Transmembrane 9 superfamily member (LOC100780976), Glycine max

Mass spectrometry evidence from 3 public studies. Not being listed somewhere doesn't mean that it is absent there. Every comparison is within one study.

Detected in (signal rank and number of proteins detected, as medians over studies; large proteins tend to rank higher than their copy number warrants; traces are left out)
- root — no. 690 of 5500 (1 study)
- radicle — no. 1100 of 3100 (1 study)
- leaf — no. 1700 of 7200 (1 study)